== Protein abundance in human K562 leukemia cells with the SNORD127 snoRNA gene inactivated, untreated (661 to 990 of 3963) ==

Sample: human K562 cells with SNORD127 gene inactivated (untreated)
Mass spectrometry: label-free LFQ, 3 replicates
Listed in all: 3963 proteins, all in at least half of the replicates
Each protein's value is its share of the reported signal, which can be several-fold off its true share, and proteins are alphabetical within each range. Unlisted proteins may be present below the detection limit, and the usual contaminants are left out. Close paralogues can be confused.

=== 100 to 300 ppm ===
ABCF2 – ATP-binding cassette sub-family F member 2
ABHD14B – Putative protein-lysine deacylase ABHD14B
ACADVL – Very long-chain specific acyl-CoA dehydrogenase, mitochondrial
ACIN1 – Apoptotic chromatin condensation inducer in the nucleus
ACOT13 – Acyl-coenzyme A thioesterase 13
ACOT7 – Cytosolic acyl coenzyme A thioester hydrolase
ACTR1A – Alpha-centractin
ACTR2 – Actin-related protein 2
ACTR3 – Actin-related protein 3
ADK – Adenosine kinase
ADRM1 – Proteasomal ubiquitin receptor ADRM1
ADSL – Adenylosuccinate lyase
ADSS2 – Adenylosuccinate synthetase isozyme 2
ANP32E – Acidic leucine-rich nuclear phosphoprotein 32 family member E
AP2A1 – AP-2 complex subunit alpha-1
APEH – Acylamino-acid-releasing enzyme
APEX1 – DNA repair nuclease/redox regulator APEX1
API5 – Apoptosis inhibitor 5
ARCN1 – Coatomer subunit delta
ARF4 – ADP-ribosylation factor 4
ARL2 – ADP-ribosylation factor-like protein 2
ARL8B – ADP-ribosylation factor-like protein 8B
ARPC1B – Actin-related protein 2/3 complex subunit 1B
ASH2L – Set1/Ash2 histone methyltransferase complex subunit ASH2
ATAD3A – ATPase family AAA domain-containing protein 3A
ATP1B3 – Sodium/potassium-transporting ATPase subunit beta-3
ATP2A2 – Sarcoplasmic/endoplasmic reticulum calcium ATPase 2
ATP5PO – ATP synthase peripheral stalk subunit OSCP, mitochondrial
BCAT1 – Branched-chain-amino-acid aminotransferase, cytosolic
BCL2L13 – Bcl-2-like protein 13
BCLAF1 – Bcl-2-associated transcription factor 1
BLVRA – Biliverdin reductase A
BZW2 – eIF5-mimic protein 1
CA8 – Carbonic anhydrase-related protein
CAD – Multifunctional protein CAD
CAPNS1 – Calpain small subunit 1
CARM1 – Histone-arginine methyltransferase CARM1
CARS1 – Cysteine--tRNA ligase, cytoplasmic
CAVIN1 – Caveolae-associated protein 1
CCAR2 – Cell cycle and apoptosis regulator protein 2
CD63 – CD63 antigen
CDC42 – Cell division control protein 42 homolog
CERS2 – Ceramide synthase 2
CHP1 – Calcineurin B homologous protein 1
CIAPIN1 – Anamorsin
CIRBP – Cold-inducible RNA-binding protein
CISD1 – CDGSH iron-sulfur domain-containing protein 1
CNBP – CCHC-type zinc finger nucleic acid binding protein
CNDP2 – Cytosolic non-specific dipeptidase
CNN2 – Calponin-2
COPA – Coatomer subunit alpha
COPB1 – Coatomer subunit beta
COPB2 – Coatomer subunit beta'
COX5A – Cytochrome c oxidase subunit 5A, mitochondrial
CPSF7 – Cleavage and polyadenylation specificity factor subunit 7
CRYZ – Quinone oxidoreductase
CSDE1 – Cold shock domain-containing protein E1
CSNK2A1/CSNK2A3 – Casein kinase II subunit alpha
CSNK2B – Casein kinase II subunit beta
CTPS1 – CTP synthase 1
CTSD – Cathepsin D
CTSZ – Cathepsin Z
CTTN – Src substrate cortactin
CUTA – Protein CutA
CYB5B – Cytochrome b5 type B
CYB5R3 – NADH-cytochrome b5 reductase 3
CYC1 – Cytochrome c1, heme protein, mitochondrial
DCTN5 – Dynactin subunit 5
DDT/DDTL – D-dopachrome decarboxylase
DDX39A – ATP-dependent RNA helicase DDX39A
DDX42 – ATP-dependent RNA helicase DDX42
DDX46 – Probable ATP-dependent RNA helicase DDX46
DDX6 – Probable ATP-dependent RNA helicase DDX6
DHCR7 – 7-dehydrocholesterol reductase
DNAJA2 – DnaJ homolog subfamily A member 2
DNAJC11 – DnaJ homolog subfamily C member 11
DOCK2 – Dedicator of cytokinesis protein 2
DPH5 – Diphthine methyl ester synthase
DPP3 – Dipeptidyl peptidase 3
DRG1 – Developmentally-regulated GTP-binding protein 1
DYNC1H1 – Cytoplasmic dynein 1 heavy chain 1
ECHS1 – Enoyl-CoA hydratase, mitochondrial
EDC4 – Enhancer of mRNA-decapping protein 4
EHMT1 – Histone-lysine N-methyltransferase EHMT1
EIF1AX/EIF1AY – Eukaryotic translation initiation factor 1A, X-chromosomal
EIF2B3 – Translation initiation factor eIF2B subunit gamma
EIF2S2 – Eukaryotic translation initiation factor 2 subunit 2
EIF3C/EIF3CL – Eukaryotic translation initiation factor 3 subunit C
EIF3F – Eukaryotic translation initiation factor 3 subunit F
EIF3H – Eukaryotic translation initiation factor 3 subunit H
EIF3J – Eukaryotic translation initiation factor 3 subunit J
EIF4A2 – Eukaryotic initiation factor 4A-II
ELOB – Elongin-B
EPPK1 – Epiplakin
EXOSC3 – Exosome complex component RRP40
FABP5 – Fatty acid-binding protein 5
FAF1 – FAS-associated factor 1
FAHD2A – Oxaloacetate tautomerase FAHD2A, mitochondrial
FDPS – Farnesyl pyrophosphate synthase
FKBP3 – Peptidyl-prolyl cis-trans isomerase FKBP3
FKBP5 – Peptidyl-prolyl cis-trans isomerase FKBP5
FTL – Ferritin light chain
FUBP3 – Far upstream element-binding protein 3
FXR1 – RNA-binding protein FXR1
G3BP2 – Ras GTPase-activating protein-binding protein 2
GFM1 – Elongation factor G, mitochondrial
GFPT1 – Glutamine--fructose-6-phosphate aminotransferase [isomerizing] 1
GGCT – Gamma-glutamylcyclotransferase
GLOD4 – Glyoxalase domain-containing protein 4
GLUL – Glutamine synthetase
GNAI3 – Guanine nucleotide-binding protein G(i) subunit alpha-3
GNB2 – Guanine nucleotide-binding protein G(I)/G(S)/G(T) subunit beta-2
GNL3 – Guanine nucleotide-binding protein-like 3
GRSF1 – G-rich sequence factor 1
GSPT1 – Eukaryotic peptide chain release factor GTP-binding subunit ERF3A
GTF2I – General transcription factor II-I
GTPBP4 – GTP-binding protein 4
H1-10 – Histone H1.10
H2AC6/H2AC25/H2AC4 – Histone H2A type 1-C
H2AX – Histone H2AX
HACD3 – Very-long-chain (3R)-3-hydroxyacyl-CoA dehydratase 3
HARS1 – Histidine--tRNA ligase, cytoplasmic
HCFC1 – Host cell factor 1
HEMGN – Hemogen
HMGB3 – High mobility group protein B3
HMGN2/HMGN3 – Non-histone chromosomal protein HMG-17
HP1BP3 – Heterochromatin protein 1-binding protein 3
HSD17B4 – Peroxisomal multifunctional enzyme type 2
IDH2 – Isocitrate dehydrogenase [NADP], mitochondrial
IDH3A – Isocitrate dehydrogenase [NAD] subunit alpha, mitochondrial
IFITM3 – Interferon-induced transmembrane protein 3
IGF2BP3 – Insulin-like growth factor 2 mRNA-binding protein 3
IPO7 – Importin-7
IQGAP1 – Ras GTPase-activating-like protein IQGAP1
ISOC1 – Isochorismatase domain-containing protein 1
KAT8 – Histone acetyltransferase KAT8
KDM1A – Lysine-specific histone demethylase 1A
KIF5B – Kinesin-1 heavy chain
KIFC1 – Kinesin-like protein KIFC1
LAMP1 – Lysosome-associated membrane glycoprotein 1
LMAN1 – Protein ERGIC-53
LMAN2 – Vesicular integral-membrane protein VIP36
LRRC47 – Leucine-rich repeat-containing protein 47
LSM2 – U6 snRNA-associated Sm-like protein LSm2
LTA4H – Leukotriene A-4 hydrolase
LUC7L3 – Luc7-like protein 3
LYAR – Cell growth-regulating nucleolar protein
LYPLA1 – Acyl-protein thioesterase 1
MAGOHB – Protein mago nashi homolog 2
MRTO4 – mRNA turnover protein 4 homolog
MSH2 – DNA mismatch repair protein Msh2
MTA2 – Metastasis-associated protein MTA2
MTHFD1 – C-1-tetrahydrofolate synthase, cytoplasmic
MTREX – Exosome RNA helicase MTR4
MYDGF – Myeloid-derived growth factor
MYH10 – Myosin-10
MYH9 – Myosin-9
MYL4 – Myosin light chain 4
MYO18B – Unconventional myosin-XVIIIb
NAA10 – N-alpha-acetyltransferase 10
NAA15 – N-alpha-acetyltransferase 15, NatA auxiliary subunit
NAT10 – RNA cytidine acetyltransferase
NCAPD2 – Condensin complex subunit 1
NCBP1 – Nuclear cap-binding protein subunit 1
NOP2 – 28S rRNA (cytosine(4447)-C(5))-methyltransferase
NOP58 – Nucleolar protein 58
NSFL1C – NSFL1 cofactor p47
NSUN2 – RNA cytosine C(5)-methyltransferase NSUN2
NUP210 – Nuclear pore membrane glycoprotein 210
NUP214 – Nuclear pore complex protein Nup214
NUP43 – Nucleoporin Nup43
NUP54 – Nucleoporin p54
NUP62 – Nuclear pore glycoprotein p62
NUP93 – Nuclear pore complex protein Nup93
OSTC – Oligosaccharyltransferase complex subunit OSTC
PAFAH1B2 – Platelet-activating factor acetylhydrolase IB subunit alpha2
PAFAH1B3 – Platelet-activating factor acetylhydrolase IB subunit alpha1
PAK2 – Serine/threonine-protein kinase PAK 2
PCNP – PEST proteolytic signal-containing nuclear protein
PDAP1 – 28 kDa heat- and acid-stable phosphoprotein
PDCD6 – Programmed cell death protein 6
PDHB – Pyruvate dehydrogenase E1 component subunit beta, mitochondrial
PDLIM5 – PDZ and LIM domain protein 5
PFAS – Phosphoribosylformylglycinamidine synthase
PFKL – ATP-dependent 6-phosphofructokinase, liver type
PHPT1 – 14 kDa phosphohistidine phosphatase
PLCD1 – 1-phosphatidylinositol 4,5-bisphosphate phosphodiesterase delta-1
PLIN3 – Perilipin-3
PMPCA – Mitochondrial-processing peptidase subunit alpha
PNN – Pinin
POLA1 – DNA polymerase alpha catalytic subunit
POLR2H – DNA-directed RNA polymerases I, II, and III subunit RPABC3
PPID – Peptidyl-prolyl cis-trans isomerase D
PPIH – Peptidyl-prolyl cis-trans isomerase H
PPIL1 – Peptidyl-prolyl cis-trans isomerase-like 1
PPM1F – Protein phosphatase 1F
PPM1G – Protein phosphatase 1G
PPP1CC – Serine/threonine-protein phosphatase PP1-gamma catalytic subunit
PPP2R2A – Serine/threonine-protein phosphatase 2A 55 kDa regulatory subunit B alpha isoform
PPWD1 – Peptidylprolyl isomerase domain and WD repeat-containing protein 1
PQBP1 – Polyglutamine-binding protein 1
PRKAR2B – cAMP-dependent protein kinase type II-beta regulatory subunit
PRPF40A – Pre-mRNA-processing factor 40 homolog A
PSIP1 – PC4 and SFRS1-interacting protein
PSMC2 – 26S proteasome regulatory subunit 7
PSMC3 – 26S proteasome regulatory subunit 6A
PSMC4 – 26S proteasome regulatory subunit 6B
PSMC5 – 26S proteasome regulatory subunit 8
PSMC6 – 26S proteasome regulatory subunit 10B
PSMD13 – 26S proteasome non-ATPase regulatory subunit 13
PSMG1 – Proteasome assembly chaperone 1
PSPC1 – Paraspeckle component 1
PTPN1 – Tyrosine-protein phosphatase non-receptor type 1
PUF60 – Poly(U)-binding-splicing factor PUF60
PYCR1 – Pyrroline-5-carboxylate reductase 1, mitochondrial
PYCR2 – Pyrroline-5-carboxylate reductase 2
QPRT – Nicotinate-nucleotide pyrophosphorylase [carboxylating]
RAB10 – Ras-related protein Rab-10
RAB14 – Ras-related protein Rab-14
RAB1B – Ras-related protein Rab-1B
RAB27A – Ras-related protein Rab-27A
RAB2A – Ras-related protein Rab-2A
RAB5C – Ras-related protein Rab-5C
RAC2 – Ras-related C3 botulinum toxin substrate 2
RAE1 – mRNA export factor RAE1
RBM25 – RNA-binding protein 25
RHAG – Ammonium transporter Rh type A
RHOG – Rho-related GTP-binding protein RhoG
RNF213 – E3 ubiquitin-protein ligase RNF213
RNPEP – Aminopeptidase B
RNPS1 – RNA-binding protein with serine-rich domain 1
RO60 – RNA-binding protein RO60
RPA1 – Replication protein A 70 kDa DNA-binding subunit
RPA2 – Replication protein A 32 kDa subunit
RPA3 – Replication protein A 14 kDa subunit
RPL38 – Large ribosomal subunit protein eL38
RPS27L – Ribosomal protein eS27-like
RPS29 – Small ribosomal subunit protein uS14
RRP9 – U3 small nucleolar RNA-interacting protein 2
RTN4 – Reticulon-4
SARNP – SAP domain-containing ribonucleoprotein
SDHB – Succinate dehydrogenase [ubiquinone] iron-sulfur subunit, mitochondrial
SEC13 – Protein SEC13 homolog
SEC24C – Protein transport protein Sec24C
SEC61A1 – Protein transport protein Sec61 subunit alpha isoform 1
SEPTIN11 – Septin-11
SEPTIN2 – Septin-2
SEPTIN7 – Septin-7
SERPINB1 – Leukocyte elastase inhibitor
SERPINB9 – Serpin B9
SF3A3 – Splicing factor 3A subunit 3
SF3B1 – Splicing factor 3B subunit 1
SLC25A11 – Mitochondrial 2-oxoglutarate/malate carrier protein
SLC25A13 – Electrogenic aspartate/glutamate antiporter SLC25A13, mitochondrial
SLIRP – SRA stem-loop-interacting RNA-binding protein, mitochondrial
SMARCA5 – SWI/SNF-related matrix-associated actin-dependent regulator of chromatin subfamily A member 5
SMCHD1 – Structural maintenance of chromosomes flexible hinge domain-containing protein 1
SMS – Spermine synthase
SNRNP200 – U5 small nuclear ribonucleoprotein 200 kDa helicase
SNRNP40 – U5 small nuclear ribonucleoprotein 40 kDa protein
SNRPB2 – U2 small nuclear ribonucleoprotein B''
SNRPE – Small nuclear ribonucleoprotein E
SNW1 – SNW domain-containing protein 1
SNX1 – Sorting nexin-1
SNX9 – Sorting nexin-9
SORD – Sorbitol dehydrogenase
SPCS3 – Signal peptidase complex subunit 3
SPN – Leukosialin
SRPRA – Signal recognition particle receptor subunit alpha
SRRT – Serrate RNA effector molecule homolog
SRSF11 – Serine/arginine-rich splicing factor 11
SRSF5 – Serine/arginine-rich splicing factor 5
SSR1 – Translocon-associated protein subunit alpha
SSR4 – Translocon-associated protein subunit delta
SSU72 – RNA polymerase II subunit A C-terminal domain phosphatase SSU72
STT3A – Dolichyl-diphosphooligosaccharide--protein glycosyltransferase subunit STT3A
SUGP2 – SURP and G-patch domain-containing protein 2
SUGT1 – Protein SGT1 homolog
SUMO1/SUMO1P1 – Small ubiquitin-related modifier 1
SUPT16H – FACT complex subunit SPT16
TAF15 – TATA-binding protein-associated factor 2N
TCEA1 – Transcription elongation factor A protein 1
TCOF1 – Treacle protein
TECR – Very-long-chain enoyl-CoA reductase
TGM2 – Protein-glutamine gamma-glutamyltransferase 2
TIA1 – Cytotoxic granule associated RNA binding protein TIA1
TIMM23 – Mitochondrial import inner membrane translocase subunit Tim23
TIMM50 – Mitochondrial import inner membrane translocase subunit TIM50
TMED10 – Transmembrane emp24 domain-containing protein 10
TMED9 – Transmembrane emp24 domain-containing protein 9
TMX1 – Thioredoxin-related transmembrane protein 1
TNPO1 – Transportin-1
TPP1 – Tripeptidyl-peptidase 1
TPR – Nucleoprotein TPR
TRA2A – Transformer-2 protein homolog alpha
TRIM23 – E3 ubiquitin-protein ligase TRIM23
TSN – Translin
TSR1 – Pre-rRNA-processing protein TSR1 homolog
TTC1 – Tetratricopeptide repeat protein 1
TTLL12 – Tubulin--tyrosine ligase-like protein 12
TUBA4A – Tubulin alpha-4A chain
TUBB2A – Tubulin beta-2A chain
TUBGCP4 – Gamma-tubulin complex component 4
TXNRD1 – Thioredoxin reductase 1, cytoplasmic
U2SURP – U2 snRNP-associated SURP motif-containing protein
UBA2 – SUMO-activating enzyme subunit 2
UBA6 – Ubiquitin-like modifier-activating enzyme 6
UBAP2L – Ubiquitin-associated protein 2-like
UBE2K – Ubiquitin-conjugating enzyme E2 K
UBE2M – NEDD8-conjugating enzyme Ubc12
UBR4 – E3 ubiquitin-protein ligase UBR4
UCHL5 – Ubiquitin carboxyl-terminal hydrolase isozyme L5
UQCRC1 – Cytochrome b-c1 complex subunit 1, mitochondrial
UQCRFS1/UQCRFS1P1 – Cytochrome b-c1 complex subunit Rieske, mitochondrial
USP10 – Ubiquitin carboxyl-terminal hydrolase 10
USP39 – Ubiquitin carboxyl-terminal hydrolase 39
USP48 – Ubiquitin carboxyl-terminal hydrolase 48
USP5 – Ubiquitin carboxyl-terminal hydrolase 5
USP7 – Ubiquitin carboxyl-terminal hydrolase 7
VAPB – Vesicle-associated membrane protein-associated protein B/C
VAT1 – Synaptic vesicle membrane protein VAT-1 homolog
VPS35 – Vacuolar protein sorting-associated protein 35
VRK1 – Serine/threonine-protein kinase VRK1
XPO5 – Exportin-5
YTHDF2 – YTH domain-containing family protein 2
YWHAB – 14-3-3 protein beta/alpha
ZC3H15 – Zinc finger CCCH domain-containing protein 15
ZFYVE19 – Abscission/NoCut checkpoint regulator
ZNF207 – BUB3-interacting and GLEBS motif-containing protein ZNF207
ZNF326 – DBIRD complex subunit ZNF326